Protein content of microvesicles released by uninfected human 16HBE14o- bronchial epithelial cells (rows 1–172 of 3798)

16HBE14o- is an immortalized human bronchial epithelial cell line commonly used to model the airway lining. Microvesicles are membrane-bound particles shed directly from the cell surface. Here they were collected from the culture medium of uninfected cells by stepwise centrifugation, pelleting at 10,000 x g after cells, debris and apoptotic bodies were removed. They serve as the baseline for comparison with vesicles from cells infected with Mycobacterium abscessus, a nontuberculous mycobacterium that causes lung infections in people with cystic fibrosis or COPD.

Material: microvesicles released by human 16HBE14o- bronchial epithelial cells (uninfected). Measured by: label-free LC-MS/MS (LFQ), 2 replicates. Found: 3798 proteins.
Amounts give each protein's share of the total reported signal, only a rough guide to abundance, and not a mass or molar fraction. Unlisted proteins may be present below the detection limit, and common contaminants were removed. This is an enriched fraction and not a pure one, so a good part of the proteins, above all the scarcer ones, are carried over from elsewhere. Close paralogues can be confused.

• ACTG1 Actin, cytoplasmic 2 [5.8%, usual location: cytoplasm and cytoskeleton]
• CTNNB1 Catenin beta-1 [4.3%, usual location: cytoplasm and nucleus]
• H4C1 Histone H4 [2.5%, usual location: nucleus and chromosome]
• H2BC13/H2BC14/H2BC15/… Histone H2B type 1-L [2.2%, usual location: nucleus and chromosome]
• H2AC14/H2AC12/H2AJ/… Histone H2A type 1-J [1.6%, usual location: nucleus and chromosome]
• EEF1A1/EEF1A1P5 Elongation factor 1-alpha 1 [1.6%, usual location: cytoplasm and nucleus]
• H3C15 Histone H3.2 [1.3%, usual location: nucleus and chromosome]
• KRT18 Keratin, type I cytoskeletal 18 [1.2%, usual location: nucleus and cytoplasm]
• GAPDH Glyceraldehyde-3-phosphate dehydrogenase [1.1%, usual location: cytoplasm and cytosol]
• KRT8 Keratin, type II cytoskeletal 8 [1.1%, usual location: cytoplasm and nucleus]
• ACTC1/ACTG2/ACTA1/… Actin, alpha cardiac muscle 1 [1.1%, usual location: cytoplasm and cytoskeleton]
• TUBA1B Tubulin alpha-1B chain [0.98%, usual location: cytoplasm and cytoskeleton]
• ARHGEF2 Rho guanine nucleotide exchange factor 2 [0.8%, usual location: cytoplasm and cytoskeleton]
• NPM1 Nucleophosmin [0.59%, usual location: nucleus and nucleolus]
• TUBB4B Tubulin beta-4B chain [0.58%, usual location: cytoplasm and cytoskeleton]
• TUBB8 Tubulin beta-8 chain [0.57%, usual location: cytoplasm and cytoskeleton]
• H1-4 Histone H1.4 [0.53%, usual location: nucleus and chromosome]
• HSPD1 60 kDa heat shock protein, mitochondrial [0.51%, usual location: mitochondrion]
• HSP90AB1 Heat shock protein HSP 90-beta [0.5%, usual location: cytoplasm and melanosome]
• PFN1 Profilin-1 [0.48%, usual location: cytoplasm and cytoskeleton]
• CFL1 Cofilin-1 [0.47%, usual location: nucleus and cytoplasm]
• KRT19 Keratin, type I cytoskeletal 19 [0.46%]
• HSP90B1 Endoplasmin [0.46%, usual location: endoplasmic reticulum and sarcoplasmic reticulum lumen]
• ANXA2/ANXA2P2 Annexin A2 [0.43%, usual location: secreted and extracellular space]
• TUBB Tubulin beta chain [0.42%, usual location: cytoplasm and cytoskeleton]
• HSPA5 Endoplasmic reticulum chaperone BiP [0.41%, usual location: endoplasmic reticulum and melanosome]
• SLC25A6 ADP/ATP translocase 3 [0.4%, usual location: mitochondrion and membrane]
• TUBB2B Tubulin beta-2B chain [0.39%, usual location: cytoplasm and cytoskeleton]
• SUPT16H FACT complex subunit SPT16 [0.33%, usual location: nucleus and chromosome]
• SEPTIN9 Septin-9 [0.32%, usual location: cytoplasm and cytoskeleton]
• S100A11 Protein S100-A11 [0.31%, usual location: cytoplasm and nucleus]
• PKM Pyruvate kinase PKM [0.31%, usual location: cytoplasm and nucleus]
• H1-5 Histone H1.5 [0.3%, usual location: nucleus and chromosome]
• MYL6 Myosin light chain 6 [0.3%]
• HNRNPA2B1 Heterogeneous nuclear ribonucleoproteins A2/B1 [0.29%, usual location: nucleus and nucleoplasm]
• RSL1D1 Ribosomal L1 domain-containing protein 1 [0.27%, usual location: nucleus and nucleolus]
• S100A6 Protein S100-A6 [0.27%, usual location: nucleus and cytoplasm]
• HSPA6/HSPA7 Heat shock 70 kDa protein 6 [0.26%]
• PRDX1 Peroxiredoxin-1 [0.26%, usual location: cytoplasm and melanosome]
• HSPE1 10 kDa heat shock protein, mitochondrial [0.25%, usual location: mitochondrion]
• PPIA Peptidyl-prolyl cis-trans isomerase A [0.24%, usual location: cytoplasm and secreted]
• TNC Tenascin [0.23%, usual location: secreted and extracellular space]
• MYH9 Myosin-9 [0.23%, usual location: cytoplasm and cytoskeleton]
• MOB4 MOB-like protein phocein [0.23%, usual location: cytoplasm and perinuclear region]
• HSPA8 Heat shock cognate 71 kDa protein [0.22%, usual location: cytoplasm and melanosome]
• ATP5F1B ATP synthase F(1) complex subunit beta, mitochondrial [0.22%, usual location: mitochondrion]
• CANX Calnexin [0.21%, usual location: endoplasmic reticulum and mitochondrion]
• ANXA1 Annexin A1 [0.21%, usual location: nucleus and cytoplasm]
• HNRNPK Heterogeneous nuclear ribonucleoprotein K [0.21%, usual location: cytoplasm and nucleus]
• YWHAE 14-3-3 protein epsilon [0.2%, usual location: nucleus and cytoplasm]
• HNRNPC Heterogeneous nuclear ribonucleoprotein C [0.2%]
• VDAC1 Non-selective voltage-gated ion channel VDAC1 [0.19%, usual location: mitochondrion and cell membrane]
• TPI1 Triosephosphate isomerase [0.18%, usual location: cytoplasm]
• RAN GTP-binding nuclear protein Ran [0.18%, usual location: nucleus and cytoplasm]
• PDIA3 Protein disulfide-isomerase A3 [0.18%, usual location: endoplasmic reticulum and melanosome]
• RPS27A/UBC Ubiquitin-ribosomal protein eS31 fusion protein [0.17%, usual location: cytoplasm and nucleus]
• EIF4A1 Eukaryotic initiation factor 4A-I [0.17%, usual location: cytoplasm and perinuclear region]
• C1QBP Complement component 1 Q subcomponent-binding protein, mitochondrial [0.17%, usual location: mitochondrion and nucleus]
• SLC25A3 Solute carrier family 25 member 3 [0.16%]
• RAB1A Ras-related protein Rab-1A [0.16%, usual location: Golgi and endoplasmic reticulum]
• HNRNPA1/HNRNPA1L3/HNRNPA1L2 Heterogeneous nuclear ribonucleoprotein A1 [0.16%, usual location: nucleus and cytoplasm]
• VDAC2 Non-selective voltage-gated ion channel VDAC2 [0.16%, usual location: mitochondrion and membrane]
• ATP5F1A ATP synthase F(1) complex subunit alpha, mitochondrial [0.16%, usual location: mitochondrion and cell membrane]
• RAB6A Ras-related protein Rab-6A [0.16%, usual location: Golgi and cytoplasmic vesicle]
• RFFL Ring finger and FYVE like domain containing E3 ubiquitin protein ligase [0.16%]
• S100A10 Protein S100-A10 [0.15%]
• SLC25A5 ADP/ATP translocase 2 [0.15%, usual location: mitochondrion and membrane]
• PHB2 Prohibitin-2 [0.15%, usual location: mitochondrion and cytoplasm]
• HSPA9 Stress-70 protein, mitochondrial [0.15%, usual location: mitochondrion and nucleus]
• RPL23 Large ribosomal subunit protein uL14 [0.14%, usual location: cytoplasm]
• CALR Calreticulin [0.14%, usual location: endoplasmic reticulum and cytoplasm]
• RPL7 Large ribosomal subunit protein uL30 [0.14%, usual location: cytoplasm]
• RPLP2 Large ribosomal subunit protein P2 [0.14%]
• H2BC21/H2BC3/H2BC17/… Histone H2B type 2-E [0.14%, usual location: nucleus and chromosome]
• GSTP1 Glutathione S-transferase P [0.13%, usual location: cytoplasm and mitochondrion]
• KRT7 Keratin, type II cytoskeletal 7 [0.13%, usual location: cytoplasm]
• MKI67 Proliferation marker protein Ki-67 [0.13%, usual location: chromosome and nucleus]
• HSP90AA1 Heat shock protein HSP 90-alpha [0.13%, usual location: nucleus and cytoplasm]
• PTGES3 Prostaglandin E synthase 3 [0.12%, usual location: cytoplasm]
• MDH2 Malate dehydrogenase, mitochondrial [0.12%, usual location: mitochondrion]
• HNRNPD Heterogeneous nuclear ribonucleoprotein D0 [0.12%, usual location: nucleus and cytoplasm]
• HLA-A HLA class I histocompatibility antigen, A alpha chain [0.12%, usual location: cell membrane and endoplasmic reticulum]
• RPL8 Large ribosomal subunit protein uL2 [0.12%, usual location: cytoplasm]
• HNRNPU Heterogeneous nuclear ribonucleoprotein U [0.12%, usual location: nucleus and chromosome]
• RAB11FIP1 Rab11 family-interacting protein 1 [0.12%, usual location: recycling endosome and cytoplasmic vesicle]
• RPS3A Small ribosomal subunit protein eS1 [0.12%, usual location: cytoplasm and nucleus]
• EEF1G Elongation factor 1-gamma [0.12%]
• HSPB1 Heat shock protein beta-1 [0.12%, usual location: cytoplasm and nucleus]
• RPS4X Small ribosomal subunit protein eS4, X isoform [0.12%, usual location: cytoplasm and nucleus]
• RPL18A Large ribosomal subunit protein eL20 [0.12%, usual location: cytoplasm]
• TGM2 Protein-glutamine gamma-glutamyltransferase 2 [0.12%, usual location: cytoplasm and cytosol]
• PCBP1 Poly(rC)-binding protein 1 [0.12%, usual location: nucleus and cytoplasm]
• RPL28 Large ribosomal subunit protein eL28 [0.11%, usual location: cytoplasm]
• SFPQ Splicing factor, proline- and glutamine-rich [0.11%, usual location: nucleus and cytoplasm]
• PHB1 Prohibitin 1 [0.11%, usual location: mitochondrion and nucleus]
• RPL18 Large ribosomal subunit protein eL18 [0.11%, usual location: cytoplasm and cytosol]
• RPSA/RPSA2 Small ribosomal subunit protein uS2 [0.11%, usual location: cell membrane and cytoplasm]
• CLIC1 Chloride intracellular channel protein 1 [0.11%, usual location: nucleus and cytoplasm]
• RPL22 Large ribosomal subunit protein eL22 [0.11%, usual location: cytoplasm]
• RPLP1 Large ribosomal subunit protein P1 [0.11%]
• HSP90AB2P Putative heat shock protein HSP 90-beta 2 [0.11%, usual location: cytoplasm]
• CALM3/CALM2/CALM1 Calmodulin-3 [0.11%, usual location: cytoplasm and cytoskeleton]
• HNRNPH1 Heterogeneous nuclear ribonucleoprotein H [0.11%, usual location: nucleus and nucleoplasm]
• RPL35 Large ribosomal subunit protein uL29 [0.11%, usual location: cytoplasm]
• MGST1 Microsomal glutathione S-transferase 1 [0.11%, usual location: endoplasmic reticulum and mitochondrion]
• RPL27A Large ribosomal subunit protein uL15 [0.11%, usual location: cytoplasm]
• RPL15 Large ribosomal subunit protein eL15 [0.1%, usual location: cytoplasm]
• COX4I1 Cytochrome c oxidase subunit 4 isoform 1, mitochondrial [0.1%, usual location: mitochondrion]
• ENO1 Alpha-enolase [0.1%, usual location: cytoplasm and cell membrane]
• RPL14 Large ribosomal subunit protein eL14 [0.1%, usual location: cytoplasm]
• RPL11 Large ribosomal subunit protein uL5 [0.1%, usual location: nucleus and nucleolus]
• B2M Beta-2-microglobulin [0.1%, usual location: secreted and cell surface]
• RPL6 Large ribosomal subunit protein eL6 [0.1%, usual location: cytoplasm and cytosol]
• LDHB L-lactate dehydrogenase B chain [0.1%, usual location: cytoplasm and mitochondrion]
• SFN 14-3-3 protein sigma [0.1%, usual location: cytoplasm and nucleus]
• RPS8 Small ribosomal subunit protein eS8 [0.1%, usual location: cytoplasm and membrane]
• P4HB Protein disulfide-isomerase [0.1%, usual location: endoplasmic reticulum and melanosome]
• PCBP2 Poly(rC)-binding protein 2 [0.099%, usual location: nucleus and cytoplasm]
• RPS2 Small ribosomal subunit protein uS5 [0.099%, usual location: cytoplasm and nucleus]
• RPL7A Large ribosomal subunit protein eL8 [0.099%, usual location: cytoplasm]
• TUFM Elongation factor Tu, mitochondrial [0.099%, usual location: mitochondrion]
• RPL4 Large ribosomal subunit protein uL4 [0.098%, usual location: cytoplasm]
• EEF2 Elongation factor 2 [0.098%, usual location: cytoplasm and nucleus]
• RPL21 Large ribosomal subunit protein eL21 [0.097%, usual location: cytoplasm and cytosol]
• EEF1D Elongation factor 1-delta [0.097%, usual location: nucleus]
• EIF5A/EIF5AL1 Eukaryotic translation initiation factor 5A-1 [0.097%, usual location: cytoplasm and nucleus]
• XRN2 5'-3' exoribonuclease 2 [0.096%, usual location: nucleus and nucleolus]
• RPS14 Small ribosomal subunit protein uS11 [0.096%, usual location: cytoplasm and nucleus]
• ALDOA Fructose-bisphosphate aldolase A [0.096%, usual location: cytoplasm and myofibril]
• RPL30 Large ribosomal subunit protein eL30 [0.096%, usual location: cytoplasm]
• MT-CO2 Cytochrome c oxidase subunit 2 [0.095%, usual location: mitochondrion]
• RPS27L Ribosomal protein eS27-like [0.095%]
• DDX5 Probable ATP-dependent RNA helicase DDX5 [0.095%, usual location: nucleus and nucleolus]
• ECHDC1 Ethylmalonyl-CoA decarboxylase [0.093%]
• RPS26/RPS26P11 Small ribosomal subunit protein eS26 [0.093%, usual location: cytoplasm and cytosol]
• H1-0 Histone H1.0 [0.092%, usual location: nucleus and chromosome]
• TBC1D15 TBC1 domain family member 15 [0.092%, usual location: cytoplasm]
• PDIA4 Protein disulfide-isomerase A4 [0.092%, usual location: endoplasmic reticulum and melanosome]
• SUPV3L1 ATP-dependent RNA helicase SUPV3L1, mitochondrial [0.09%, usual location: nucleus and mitochondrion]
• RPL9 Large ribosomal subunit protein uL6 [0.09%, usual location: cytoplasm]
• HSPA1B/HSPA1A Heat shock 70 kDa protein 1B [0.09%, usual location: cytoplasm and cytoskeleton]
• EEF1A2 Elongation factor 1-alpha 2 [0.089%, usual location: endoplasmic reticulum]
• RPL19 Large ribosomal subunit protein eL19 [0.089%, usual location: cytoplasm]
• H1-2 Histone H1.2 [0.089%, usual location: nucleus and chromosome]
• RPL24 Large ribosomal subunit protein eL24 [0.088%, usual location: cytoplasm]
• MYL12A/MYL12B Myosin regulatory light chain 12A [0.088%]
• RPL13A/RPL13AP3 Large ribosomal subunit protein uL13 [0.088%, usual location: cytoplasm]
• MACO1 Macoilin [0.087%, usual location: nucleus and cell projection]
• RPS12 Small ribosomal subunit protein eS12 [0.087%, usual location: cytoplasm and nucleus]
• RPS11 Small ribosomal subunit protein uS17 [0.086%, usual location: cytoplasm and nucleus]
• TXN Thioredoxin [0.086%, usual location: nucleus and cytoplasm]
• RPL3 Large ribosomal subunit protein uL3 [0.085%, usual location: nucleus and nucleolus]
• RPS9 Small ribosomal subunit protein uS4 [0.085%, usual location: cytoplasm and nucleus]
• RPL12 Large ribosomal subunit protein uL11 [0.085%, usual location: cytoplasm]
• RPS3 Small ribosomal subunit protein uS3 [0.085%, usual location: cytoplasm and nucleus]
• COX5B Cytochrome c oxidase subunit 5B, mitochondrial [0.085%, usual location: mitochondrion]
• RPS16 Small ribosomal subunit protein uS9 [0.084%, usual location: cytoplasm and nucleus]
• CDC42 Cell division control protein 42 homolog [0.084%, usual location: cell membrane and cytoplasm]
• GSTZ1 Maleylacetoacetate isomerase [0.084%, usual location: cytoplasm]
• TUBA1A/TUBA3D/TUBA3C/… Tubulin alpha-1A chain [0.083%, usual location: cytoplasm and cytoskeleton]
• FLNB Filamin-B [0.083%, usual location: cytoplasm and cell cortex]
• RPS20 Small ribosomal subunit protein uS10 [0.083%, usual location: cytoplasm]
• HMGB1 High mobility group protein B1 [0.083%, usual location: nucleus and chromosome]
• TFRC Transferrin receptor protein 1 [0.083%, usual location: cell membrane and melanosome]
• RPL23A Large ribosomal subunit protein uL23 [0.083%, usual location: cytoplasm and nucleus]
• TUBA1C Tubulin alpha-1C chain [0.083%, usual location: cytoplasm and cytoskeleton]
• RTN3 Reticulon-3 [0.083%, usual location: endoplasmic reticulum and Golgi]
• RANBP1 Ran-specific GTPase-activating protein [0.082%]
• RPLP0/RPLP0P6 Large ribosomal subunit protein uL10 [0.082%, usual location: nucleus and cytoplasm]
• MRPL13 Large ribosomal subunit protein uL13m [0.081%, usual location: mitochondrion]
• RPL13 Large ribosomal subunit protein eL13 [0.081%, usual location: cytoplasm]
• HLA-C HLA class I histocompatibility antigen, C alpha chain [0.08%, usual location: cell membrane and endoplasmic reticulum]

Keratins 8, 18 and 19, the typical keratins of simple epithelia, rank near the top alongside actin, tubulins, GAPDH and annexins A1 and A2. Core histones, histone H1 and nucleophosmin are also prominent. ER chaperones (endoplasmin, BiP, calnexin) and mitochondrial proteins (HSP60, ATP synthase beta, ADP/ATP translocase 3) also appear, so this medium-speed pellet carries more than plasma-membrane cargo. Values are each protein's share of total measured intensity in the sample, not absolute amounts.